# Scn5a, Sodium channel protein type 5 subunit alpha in Mus musculus

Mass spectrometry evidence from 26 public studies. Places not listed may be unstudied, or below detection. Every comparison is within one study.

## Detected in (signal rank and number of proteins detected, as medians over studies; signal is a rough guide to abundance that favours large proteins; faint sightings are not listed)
cortical GFP-negative cells; #1400 of 3200 (1 study)
heart left ventricle; #2200 of 5000 (3 studies, 1500 to 2900)
cardiomyocytes; #2400 of 5800 (2 studies, 2300 to 2500)
right ventricle; #2400 of 4900 (3 studies, 2200 to 3100)
left atrium; #2600 of 5300 (2 studies, 2500 to 2700)
right atrium; #2700 of 5500 (2 studies, 2600 to 2800)
heart; #2700 of 4900 (11 studies, middle half 1900 to 3500)
left ventricle; #2900 of 4900 (4 studies, 2000 to 3600)
lung; #4400 of 7900 (1 study)
IMG microglial cells; #5600 of 8100 (1 study)

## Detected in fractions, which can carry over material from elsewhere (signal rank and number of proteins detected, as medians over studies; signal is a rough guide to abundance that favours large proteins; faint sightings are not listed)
heart, membranes; #1400 of 4900 (1 study)

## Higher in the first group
T-cadherin siRNA vs control siRNA — C2C12 mouse myotubes — 2.1-fold (n=4)

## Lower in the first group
heterozygous Chchd10 mutant knock-in vs wild type — heart tissue of mice — 1.8-fold (n=4)
Rbm20 knockout vs wild type — NP-40 soluble fraction of left ventricles of 14-17 week old mice — 1.6-fold (n=4)

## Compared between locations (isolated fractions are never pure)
GFP-positive interneurons vs GFP-negative cells, both from sham mice — Mus musculus — quantified only in Sham GFP- (n=6)

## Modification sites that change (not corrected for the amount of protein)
S539 phosphorylation (Q9JJV9): enalapril and metoprolol vs saline, in sham-operated mice — left ventricle tissue of adult mice — 2-fold lower (n=6)
Y1891 phosphotyrosine (Q9JJV9): Fgfr2 lacking exon 18 vs full-length Fgfr2 — mouse NMuMG mammary epithelial cells stably expressing the indicated construct — quantified only in Fgfr2-FL (n=3)